Title: At4g22740, AT4g22740/T12H17_130 in Arabidopsis thaliana

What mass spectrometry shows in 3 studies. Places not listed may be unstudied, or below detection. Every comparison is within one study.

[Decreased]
seeds of Arabidopsis thaliana accession Cvi-0 vs seeds of Arabidopsis thaliana accession Col-0; Cvi-0 vs Col-0, imbibed seeds, polysomal fraction: 2.6x (n=3)

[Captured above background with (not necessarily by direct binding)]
anti-GFP pull-downs from nuclear extracts of induced inflorescences of Arabidopsis thaliana pSPL:SPL-GFP pAP1:AP1-GR ap1 cal plants at 9 days after induction vs nuclear extracts of induced inflorescences of Arabidopsis thaliana pSPL:SPL-GFP pAP1:AP1-GR ap1 cal plants at 9 days after induction; SPL-GFP anti-GFP pull-down vs input: 11x (n=4)
anti-GFP pull-downs from leaves of adult Arabidopsis thaliana plants inoculated with Pseudomonas syringae pv. tomato DC3000 hrcC-; YFP-RH3 pull-down vs untransformed control, Pst DC3000 hrcC- inoculated: quantified only in RH3 hrcC- (n=3)
anti-GFP pull-downs from leaves of adult Arabidopsis thaliana plants inoculated with Pseudomonas syringae pv. tomato DC3000 (HopZ1a); YFP-RH3 pull-down vs untransformed control, Pst DC3000 (HopZ1a) inoculated: quantified only in RH3 HopZ1a (n=3)